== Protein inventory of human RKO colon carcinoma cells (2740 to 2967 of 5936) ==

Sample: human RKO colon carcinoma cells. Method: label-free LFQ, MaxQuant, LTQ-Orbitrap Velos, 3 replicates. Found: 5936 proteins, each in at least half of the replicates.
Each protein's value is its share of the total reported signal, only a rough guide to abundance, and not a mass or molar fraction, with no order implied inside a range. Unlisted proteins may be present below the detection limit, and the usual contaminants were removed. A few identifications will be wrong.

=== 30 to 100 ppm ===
{"gene": "ABCB10", "protein_id": "Q9NRK6", "description": "ATP-binding cassette sub-family B member 10, mitochondrial"}
{"gene": "ACIN1", "protein_id": "Q9UKV3", "description": "Apoptotic chromatin condensation inducer in the nucleus"}
{"gene": "ACOT13", "protein_id": "Q9NPJ3", "description": "Acyl-coenzyme A thioesterase 13"}
{"gene": "ACOX3", "protein_id": "O15254", "description": "Peroxisomal acyl-coenzyme A oxidase 3"}
{"gene": "ADISSP", "protein_id": "Q9GZN8", "description": "Adipose-secreted signaling protein"}
{"gene": "ADRM1", "protein_id": "Q16186", "description": "Proteasomal ubiquitin receptor ADRM1"}
{"gene": "AFG2A", "protein_id": "Q8NB90", "description": "ATPase family gene 2 protein homolog A"}
{"gene": "AHCTF1", "protein_id": "Q8WYP5", "description": "Protein ELYS"}
{"gene": "AK3", "protein_id": "Q9UIJ7", "description": "GTP:AMP phosphotransferase AK3, mitochondrial"}
{"gene": "ALDH3A2", "protein_id": "P51648", "description": "Aldehyde dehydrogenase family 3 member A2"}
{"gene": "ANKRD54", "protein_id": "Q6NXT1", "description": "Ankyrin repeat domain-containing protein 54"}
{"gene": "ANTXR2", "protein_id": "P58335", "description": "Anthrax toxin receptor 2"}
{"gene": "AP2A2", "protein_id": "O94973", "description": "AP-2 complex subunit alpha-2"}
{"gene": "AP2M1", "protein_id": "Q96CW1", "description": "AP-2 complex subunit mu"}
{"gene": "APIP", "protein_id": "Q96GX9", "description": "Methylthioribulose-1-phosphate dehydratase"}
{"gene": "ARFGEF3", "protein_id": "Q5TH69", "description": "Brefeldin A-inhibited guanine nucleotide-exchange protein 3"}
{"gene": "ASH2L", "protein_id": "Q9UBL3", "description": "Set1/Ash2 histone methyltransferase complex subunit ASH2"}
{"gene": "ATP13A3", "protein_id": "Q9H7F0", "description": "Polyamine-transporting ATPase 13A3"}
{"gene": "ATP5PF", "protein_id": "P18859", "description": "ATP synthase peripheral stalk subunit F6, mitochondrial"}
{"gene": "ATP6V1G1", "protein_id": "O75348", "description": "V-type proton ATPase subunit G 1"}
{"gene": "ATPAF2", "protein_id": "Q8N5M1", "description": "ATP synthase mitochondrial F1 complex assembly factor 2"}
{"gene": "ATR", "protein_id": "Q13535", "description": "Serine/threonine-protein kinase ATR"}
{"gene": "AVEN", "protein_id": "Q9NQS1", "description": "Cell death regulator Aven"}
{"gene": "B3KWT6", "protein_id": "B3KWT6", "description": "cDNA FLJ43800 fis, clone TESTI4000349, highly similar to E3 ubiquitin-protein ligase HECTD1"}
{"gene": "BAIAP2", "protein_id": "Q9UQB8", "description": "BAR/IMD domain-containing adapter protein 2"}
{"gene": "BAX", "protein_id": "Q07812", "description": "Apoptosis regulator BAX"}
{"gene": "BID", "protein_id": "P55957", "description": "BH3-interacting domain death agonist"}
{"gene": "BLTP3A", "protein_id": "Q6BDS2", "description": "Bridge-like lipid transfer protein family member 3A"}
{"gene": "BRAF", "protein_id": "P15056", "description": "Serine/threonine-protein kinase B-raf"}
{"gene": "C7orf28A", "protein_id": "Q7L8P3", "description": "UPF0550 protein C7orf28"}
{"gene": "C9orf78", "protein_id": "Q9NZ63", "description": "Splicing factor C9orf78"}
{"gene": "CA13", "protein_id": "Q8N1Q1", "description": "Carbonic anhydrase 13"}
{"gene": "CASP3", "protein_id": "P42574", "description": "Caspase-3"}
{"gene": "CCDC124", "protein_id": "Q96CT7", "description": "Coiled-coil domain-containing protein 124"}
{"gene": "CD55", "protein_id": "P08174", "description": "Complement decay-accelerating factor"}
{"gene": "CDC42", "protein_id": "P60953", "description": "Cell division control protein 42 homolog"}
{"gene": "CLASP1", "protein_id": "Q7Z460", "description": "CLIP-associating protein 1"}
{"gene": "CLASP2", "protein_id": "O75122", "description": "CLIP-associating protein 2"}
{"gene": "CLCN7", "protein_id": "P51798", "description": "H(+)/Cl(-) exchange transporter 7"}
{"gene": "CLIP1", "protein_id": "P30622", "description": "CAP-Gly domain-containing linker protein 1"}
{"gene": "CLK1", "protein_id": "P49759", "description": "Dual specificity protein kinase CLK1"}
{"gene": "COG3", "protein_id": "Q96JB2", "description": "Conserved oligomeric Golgi complex subunit 3"}
{"gene": "COLGALT1", "protein_id": "Q8NBJ5", "description": "Procollagen galactosyltransferase 1"}
{"gene": "COMMD8", "protein_id": "Q9NX08", "description": "COMM domain-containing protein 8"}
{"gene": "COX20", "protein_id": "Q5RI15", "description": "Cytochrome c oxidase assembly protein COX20, mitochondrial"}
{"gene": "COX5B", "protein_id": "P10606", "description": "Cytochrome c oxidase subunit 5B, mitochondrial"}
{"gene": "CRYL1", "protein_id": "Q9Y2S2", "description": "Lambda-crystallin homolog"}
{"gene": "CTSC", "protein_id": "P53634", "description": "Dipeptidyl peptidase 1"}
{"gene": "CTSZ", "protein_id": "Q9UBR2", "description": "Cathepsin Z"}
{"gene": "DDHD1", "protein_id": "Q8NEL9", "description": "Phospholipase DDHD1"}
{"gene": "DDX51", "protein_id": "Q8N8A6", "description": "ATP-dependent RNA helicase DDX51"}
{"gene": "DDX56", "protein_id": "Q9NY93", "description": "Probable ATP-dependent RNA helicase DDX56"}
{"gene": "DENND4A", "protein_id": "Q7Z401", "description": "C-myc promoter-binding protein"}
{"gene": "DFFB", "protein_id": "O76075", "description": "DNA fragmentation factor subunit beta"}
{"gene": "DHX57", "protein_id": "Q6P158", "description": "Putative ATP-dependent RNA helicase DHX57"}
{"gene": "DLG1", "protein_id": "Q12959", "description": "Disks large homolog 1"}
{"gene": "DNAJB6", "protein_id": "O75190", "description": "DnaJ homolog subfamily B member 6"}
{"gene": "DOCK7", "protein_id": "Q96N67", "description": "Dedicator of cytokinesis protein 7"}
{"gene": "DST", "protein_id": "Q03001", "description": "Dystonin"}
{"gene": "EMD", "protein_id": "P50402", "description": "Emerin"}
{"gene": "ESRP1", "protein_id": "Q6NXG1", "description": "Epithelial splicing regulatory protein 1"}
{"gene": "EXD2", "protein_id": "Q9NVH0", "description": "Exonuclease 3'-5' domain-containing protein 2"}
{"gene": "EXOSC6", "protein_id": "Q5RKV6", "description": "Exosome complex component MTR3"}
{"gene": "FCHO2", "protein_id": "Q0JRZ9", "description": "F-BAR domain only protein 2"}
{"gene": "FNTA", "protein_id": "P49354", "description": "Protein farnesyltransferase/geranylgeranyltransferase type-1 subunit alpha"}
{"gene": "FPGS", "protein_id": "Q05932", "description": "Folylpolyglutamate synthase, mitochondrial"}
{"gene": "GALK1", "protein_id": "P51570", "description": "Galactokinase"}
{"gene": "GBA1", "protein_id": "P04062", "description": "Lysosomal acid glucosylceramidase"}
{"gene": "GCLC", "protein_id": "P48506", "description": "Glutamate--cysteine ligase catalytic subunit"}
{"gene": "GDAP1", "protein_id": "Q8TB36", "description": "Ganglioside-induced differentiation-associated protein 1"}
{"gene": "GEMIN6", "protein_id": "Q8WXD5", "description": "Gem-associated protein 6"}
{"gene": "GFER", "protein_id": "P55789", "description": "FAD-linked sulfhydryl oxidase ALR"}
{"gene": "GID8", "protein_id": "Q9NWU2", "description": "Glucose-induced degradation protein 8 homolog"}
{"gene": "GIT2", "protein_id": "Q14161", "description": "ARF GTPase-activating protein GIT2"}
{"gene": "GLTP", "protein_id": "Q9NZD2", "description": "Glycolipid transfer protein"}
{"gene": "GMDS", "protein_id": "O60547", "description": "GDP-mannose 4,6 dehydratase"}
{"gene": "GNA11", "protein_id": "P29992", "description": "Guanine nucleotide-binding protein subunit alpha-11"}
{"gene": "GNPAT", "protein_id": "O15228", "description": "Dihydroxyacetone phosphate acyltransferase"}
{"gene": "GSDMD", "protein_id": "P57764", "description": "Gasdermin-D"}
{"gene": "GTF3C3", "protein_id": "Q9Y5Q9", "description": "General transcription factor 3C polypeptide 3"}
{"gene": "HDAC8", "protein_id": "Q9BY41", "description": "Histone deacetylase 8"}
{"gene": "HIBADH", "protein_id": "P31937", "description": "3-hydroxyisobutyrate dehydrogenase, mitochondrial"}
{"gene": "HIF1AN", "protein_id": "Q9NWT6", "description": "Hypoxia-inducible factor 1-alpha inhibitor"}
{"gene": "HSPA6", "protein_id": "P17066", "description": "Heat shock 70 kDa protein 6"}
{"gene": "HTATIP2", "protein_id": "Q9BUP3", "description": "Protein HTATIP2"}
{"gene": "IFIT5", "protein_id": "Q13325", "description": "Interferon-induced protein with tetratricopeptide repeats 5"}
{"gene": "IL13RA2", "protein_id": "Q14627", "description": "Interleukin-13 receptor subunit alpha-2"}
{"gene": "IMP4", "protein_id": "Q96G21", "description": "U3 small nucleolar ribonucleoprotein protein IMP4"}
{"gene": "INTS14", "protein_id": "Q96SY0", "description": "Integrator complex subunit 14"}
{"gene": "IPO8", "protein_id": "O15397", "description": "Importin-8"}
{"gene": "ITPK1", "protein_id": "Q13572", "description": "Inositol-tetrakisphosphate 1-kinase"}
{"gene": "ITPRID2", "protein_id": "P28290", "description": "Protein ITPRID2"}
{"gene": "KAT5", "protein_id": "Q92993", "description": "Histone acetyltransferase KAT5"}
{"gene": "KATNA1", "protein_id": "O75449", "description": "Katanin p60 ATPase-containing subunit A1"}
{"gene": "KIN", "protein_id": "O60870", "description": "DNA/RNA-binding protein KIN17"}
{"gene": "KPNA2", "protein_id": "P52292", "description": "Importin subunit alpha-1"}
{"gene": "LIAS", "protein_id": "O43766", "description": "Lipoyl synthase, mitochondrial"}
{"gene": "LIN9", "protein_id": "Q5TKA1", "description": "Protein lin-9 homolog"}
{"gene": "LNPK", "protein_id": "Q9C0E8", "description": "Endoplasmic reticulum junction formation protein lunapark"}
{"gene": "LPCAT3", "protein_id": "Q6P1A2", "description": "Lysophospholipid acyltransferase 5"}
{"gene": "LRCH3", "protein_id": "Q96II8", "description": "DISP complex protein LRCH3"}
{"gene": "LRSAM1", "protein_id": "Q6UWE0", "description": "E3 ubiquitin-protein ligase LRSAM1"}
{"gene": "LSS", "protein_id": "P48449", "description": "Lanosterol synthase"}
{"gene": "LUC7L2/FMC1", "protein_id": "Q9Y383", "description": "Putative RNA-binding protein Luc7-like 2"}
{"gene": "LYN", "protein_id": "P07948", "description": "Tyrosine-protein kinase Lyn"}
{"gene": "MAEA", "protein_id": "Q7L5Y9", "description": "E3 ubiquitin-protein transferase MAEA"}
{"gene": "MAN2B1", "protein_id": "O00754", "description": "Lysosomal alpha-mannosidase"}
{"gene": "MAPK9", "protein_id": "P45984", "description": "Mitogen-activated protein kinase 9"}
{"gene": "MECP2", "protein_id": "P51608", "description": "Methyl-CpG-binding protein 2"}
{"gene": "MED24", "protein_id": "O75448", "description": "Mediator of RNA polymerase II transcription subunit 24"}
{"gene": "MED27", "protein_id": "Q6P2C8", "description": "Mediator of RNA polymerase II transcription subunit 27"}
{"gene": "MINPP1", "protein_id": "Q9UNW1", "description": "Multiple inositol polyphosphate phosphatase 1"}
{"gene": "MITD1", "protein_id": "Q8WV92", "description": "MIT domain-containing protein 1"}
{"gene": "MRPL19", "protein_id": "P49406", "description": "Large ribosomal subunit protein bL19m"}
{"gene": "MRPL35", "protein_id": "Q9NZE8", "description": "Large ribosomal subunit protein bL35m"}
{"gene": "MRPL40", "protein_id": "Q9NQ50", "description": "Large ribosomal subunit protein mL40"}
{"gene": "MRPS11", "protein_id": "P82912", "description": "Small ribosomal subunit protein uS11m"}
{"gene": "MRPS16", "protein_id": "Q9Y3D3", "description": "Small ribosomal subunit protein bS16m"}
{"gene": "MRPS25", "protein_id": "P82663", "description": "Small ribosomal subunit protein mS25"}
{"gene": "MSMO1", "protein_id": "Q15800", "description": "Methylsterol monooxygenase 1"}
{"gene": "MTIF2", "protein_id": "P46199", "description": "Translation initiation factor IF-2, mitochondrial"}
{"gene": "MTMR12", "protein_id": "Q9C0I1", "description": "Myotubularin-related protein 12"}
{"gene": "NAA16", "protein_id": "Q6N069", "description": "N-alpha-acetyltransferase 16, NatA auxiliary subunit"}
{"gene": "NCBP3", "protein_id": "Q53F19", "description": "Nuclear cap-binding protein subunit 3"}
{"gene": "NCOA5", "protein_id": "Q9HCD5", "description": "Nuclear receptor coactivator 5"}
{"gene": "NDUFB8", "protein_id": "O95169", "description": "NADH dehydrogenase [ubiquinone] 1 beta subcomplex subunit 8, mitochondrial"}
{"gene": "NDUFS4", "protein_id": "O43181", "description": "NADH dehydrogenase [ubiquinone] iron-sulfur protein 4, mitochondrial"}
{"gene": "NEDD8", "protein_id": "Q15843", "description": "Ubiquitin-like protein NEDD8"}
{"gene": "NEK7", "protein_id": "Q8TDX7", "description": "Serine/threonine-protein kinase Nek7"}
{"gene": "NELFA", "protein_id": "Q9H3P2", "description": "Negative elongation factor A"}
{"gene": "NFIC", "protein_id": "P08651", "description": "Nuclear factor 1 C-type"}
{"gene": "NFXL1", "protein_id": "Q6ZNB6", "description": "NF-X1-type zinc finger protein NFXL1"}
{"gene": "NIPSNAP2", "protein_id": "O75323", "description": "Protein NipSnap homolog 2"}
{"gene": "NKRF", "protein_id": "O15226", "description": "NF-kappa-B-repressing factor"}
{"gene": "NMI", "protein_id": "Q13287", "description": "N-myc-interactor"}
{"gene": "NOB1", "protein_id": "Q9ULX3", "description": "RNA-binding protein NOB1"}
{"gene": "NOL8", "protein_id": "Q76FK4", "description": "Nucleolar protein 8"}
{"gene": "NSUN4", "protein_id": "Q96CB9", "description": "5-cytosine rRNA methyltransferase NSUN4"}
{"gene": "NT5C3B", "protein_id": "Q969T7", "description": "7-methylguanosine phosphate-specific 5'-nucleotidase"}
{"gene": "NUDT2", "protein_id": "P50583", "description": "Bis(5'-nucleosyl)-tetraphosphatase [asymmetrical]"}
{"gene": "NUDT3", "protein_id": "O95989", "description": "Diphosphoinositol polyphosphate phosphohydrolase 1"}
{"gene": "NUMB", "protein_id": "P49757", "description": "Protein numb homolog"}
{"gene": "NUP50", "protein_id": "Q9UKX7", "description": "Nuclear pore complex protein Nup50"}
{"gene": "ORC3", "protein_id": "Q9UBD5", "description": "Origin recognition complex subunit 3"}
{"gene": "ORC5", "protein_id": "O43913", "description": "Origin recognition complex subunit 5"}
{"gene": "PAF1", "protein_id": "Q8N7H5", "description": "RNA polymerase II-associated factor 1 homolog"}
{"gene": "PARD3", "protein_id": "Q8TEW0", "description": "Partitioning defective 3 homolog"}
{"gene": "PARP2", "protein_id": "Q9UGN5", "description": "Poly [ADP-ribose] polymerase 2"}
{"gene": "PARVA", "protein_id": "Q9NVD7", "description": "Alpha-parvin"}
{"gene": "PATL1", "protein_id": "Q86TB9", "description": "Protein PAT1 homolog 1"}
{"gene": "PDCD10", "protein_id": "Q9BUL8", "description": "Programmed cell death protein 10"}
{"gene": "PDCL3", "protein_id": "Q9H2J4", "description": "Phosducin-like protein 3"}
{"gene": "PDE6D", "protein_id": "O43924", "description": "Retinal rod rhodopsin-sensitive cGMP 3',5'-cyclic phosphodiesterase subunit delta"}
{"gene": "PDIA5", "protein_id": "Q14554", "description": "Protein disulfide-isomerase A5"}
{"gene": "PDK1", "protein_id": "Q15118", "description": "[Pyruvate dehydrogenase (acetyl-transferring)] kinase isozyme 1, mitochondrial"}
{"gene": "PDP1", "protein_id": "Q9P0J1", "description": "[Pyruvate dehydrogenase [acetyl-transferring]]-phosphatase 1, mitochondrial"}
{"gene": "PEX5", "protein_id": "P50542", "description": "Peroxisomal targeting signal 1 receptor"}
{"gene": "PIKFYVE", "protein_id": "Q9Y2I7", "description": "1-phosphatidylinositol 3-phosphate 5-kinase"}
{"gene": "PIP4K2C", "protein_id": "Q8TBX8", "description": "Phosphatidylinositol 5-phosphate 4-kinase type-2 gamma"}
{"gene": "PLOD3", "protein_id": "O60568", "description": "Multifunctional procollagen lysine hydroxylase and glycosyltransferase LH3"}
{"gene": "PML", "protein_id": "P29590", "description": "Protein PML"}
{"gene": "PPFIA1", "protein_id": "Q13136", "description": "Liprin-alpha-1"}
{"gene": "PPM1A", "protein_id": "P35813", "description": "Protein phosphatase 1A"}
{"gene": "PPP1CB", "protein_id": "P62140", "description": "Serine/threonine-protein phosphatase PP1-beta catalytic subunit"}
{"gene": "PPP1R9A", "protein_id": "Q9ULJ8", "description": "Neurabin-1"}
{"gene": "PPP6C", "protein_id": "O00743", "description": "Serine/threonine-protein phosphatase 6 catalytic subunit"}
{"gene": "PRKAB1", "protein_id": "Q9Y478", "description": "5'-AMP-activated protein kinase subunit beta-1"}
{"gene": "PTPN23", "protein_id": "Q9H3S7", "description": "Tyrosine-protein phosphatase non-receptor type 23"}
{"gene": "RAB5A", "protein_id": "P20339", "description": "Ras-related protein Rab-5A"}
{"gene": "RAB5B", "protein_id": "P61020", "description": "Ras-related protein Rab-5B"}
{"gene": "RABGGTA", "protein_id": "Q92696", "description": "Geranylgeranyl transferase type-2 subunit alpha"}
{"gene": "RAI14", "protein_id": "Q9P0K7", "description": "Ankycorbin"}
{"gene": "RANBP3", "protein_id": "Q9H6Z4", "description": "Ran-binding protein 3"}
{"gene": "RAP2B", "protein_id": "P61225", "description": "Ras-related protein Rap-2b"}
{"gene": "RARS2", "protein_id": "Q5T160", "description": "Probable arginine--tRNA ligase, mitochondrial"}
{"gene": "RFC2", "protein_id": "P35250", "description": "Replication factor C subunit 2"}
{"gene": "RMC1", "protein_id": "Q96DM3", "description": "Regulator of MON1-CCZ1 complex"}
{"gene": "RMND5A", "protein_id": "Q9H871", "description": "E3 ubiquitin-protein transferase RMND5A"}
{"gene": "RNF40", "protein_id": "O75150", "description": "E3 ubiquitin-protein ligase BRE1B"}
{"gene": "RNPC3", "protein_id": "Q96LT9", "description": "RNA-binding region-containing protein 3"}
{"gene": "RRAGA", "protein_id": "Q7L523", "description": "Ras-related GTP-binding protein A"}
{"gene": "RUFY1", "protein_id": "Q96T51", "description": "RUN and FYVE domain-containing protein 1"}
{"gene": "RWDD1", "protein_id": "Q9H446", "description": "RWD domain-containing protein 1"}
{"gene": "SART1", "protein_id": "O43290", "description": "U4/U6.U5 tri-snRNP-associated protein 1"}
{"gene": "SEC24D", "protein_id": "O94855", "description": "Protein transport protein Sec24D"}
{"gene": "SEC61G", "protein_id": "P60059", "description": "Protein transport protein Sec61 subunit gamma"}
{"gene": "SEPHS2", "protein_id": "Q99611", "description": "Selenide, water dikinase 2"}
{"gene": "SF3B5", "protein_id": "Q9BWJ5", "description": "Splicing factor 3B subunit 5"}
{"gene": "SH3BGRL", "protein_id": "O75368", "description": "Adapter SH3BGRL"}
{"gene": "SIL1", "protein_id": "Q9H173", "description": "Nucleotide exchange factor SIL1"}
{"gene": "SIN3B", "protein_id": "O75182", "description": "Paired amphipathic helix protein Sin3b"}
{"gene": "SMG1", "protein_id": "Q96Q15", "description": "Serine/threonine-protein kinase SMG1"}
{"gene": "SNRPF", "protein_id": "P62306", "description": "Small nuclear ribonucleoprotein F"}
{"gene": "SPAG1", "protein_id": "Q07617", "description": "Sperm-associated antigen 1"}
{"gene": "SRFBP1", "protein_id": "Q8NEF9", "description": "Serum response factor-binding protein 1"}
{"gene": "SRPK2", "protein_id": "P78362", "description": "SRSF protein kinase 2"}
{"gene": "SRSF10", "protein_id": "O75494", "description": "Serine/arginine-rich splicing factor 10"}
{"gene": "SRSF2", "protein_id": "Q01130", "description": "Serine/arginine-rich splicing factor 2"}
{"gene": "STAU2", "protein_id": "Q9NUL3", "description": "Double-stranded RNA-binding protein Staufen homolog 2"}
{"gene": "STRBP", "protein_id": "Q96SI9", "description": "Spermatid perinuclear RNA-binding protein"}
{"gene": "STRN", "protein_id": "O43815", "description": "Striatin"}
{"gene": "STXBP2", "protein_id": "Q15833", "description": "Syntaxin-binding protein 2"}
{"gene": "TAF4", "protein_id": "O00268", "description": "Transcription initiation factor TFIID subunit 4"}
{"gene": "TATDN1", "protein_id": "Q6P1N9", "description": "Deoxyribonuclease TATDN1"}
{"gene": "TENT4B", "protein_id": "Q8NDF8", "description": "Terminal nucleotidyltransferase 4B"}
{"gene": "THEM4", "protein_id": "Q5T1C6", "description": "Acyl-coenzyme A thioesterase THEM4"}
{"gene": "THYN1", "protein_id": "Q9P016", "description": "Thymocyte nuclear protein 1"}
{"gene": "TIA1", "protein_id": "P31483", "description": "Cytotoxic granule associated RNA binding protein TIA1"}
{"gene": "TIMM17B", "protein_id": "O60830", "description": "Mitochondrial import inner membrane translocase subunit Tim17-B"}
{"gene": "TM9SF1", "protein_id": "O15321", "description": "Transmembrane 9 superfamily member 1"}
{"gene": "TMBIM6", "protein_id": "P55061", "description": "Bax inhibitor 1"}
{"gene": "TMEM147", "protein_id": "Q9BVK8", "description": "BOS complex subunit TMEM147"}
{"gene": "TRAPPC4", "protein_id": "Q9Y296", "description": "Trafficking protein particle complex subunit 4"}
{"gene": "TRIP12", "protein_id": "Q14669", "description": "E3 ubiquitin-protein ligase TRIP12"}
{"gene": "TSEN34", "protein_id": "Q9BSV6", "description": "tRNA-splicing endonuclease subunit Sen34"}
{"gene": "TUBGCP4", "protein_id": "Q9UGJ1", "description": "Gamma-tubulin complex component 4"}
{"gene": "ULK3", "protein_id": "Q6PHR2", "description": "Serine/threonine-protein kinase ULK3"}
{"gene": "USP16", "protein_id": "Q9Y5T5", "description": "Ubiquitin carboxyl-terminal hydrolase 16"}
{"gene": "USP28", "protein_id": "Q96RU2", "description": "Ubiquitin carboxyl-terminal hydrolase 28"}
{"gene": "USP47", "protein_id": "Q96K76", "description": "Ubiquitin carboxyl-terminal hydrolase 47"}
{"gene": "VAMP7", "protein_id": "P51809", "description": "Vesicle-associated membrane protein 7"}
{"gene": "VPS13A", "protein_id": "Q96RL7", "description": "Intermembrane lipid transfer protein VPS13A"}
{"gene": "VPS26B", "protein_id": "Q4G0F5", "description": "Vacuolar protein sorting-associated protein 26B"}
{"gene": "WDR44", "protein_id": "Q5JSH3", "description": "WD repeat-containing protein 44"}
{"gene": "WNK1", "protein_id": "Q9H4A3", "description": "Serine/threonine-protein kinase WNK1"}
{"gene": "YIF1B", "protein_id": "Q5BJH7", "description": "Protein YIF1B"}
{"gene": "ZBTB7A", "protein_id": "O95365", "description": "Zinc finger and BTB domain-containing protein 7A"}
{"gene": "ZC3HC1", "protein_id": "Q86WB0", "description": "Zinc finger C3HC-type protein 1"}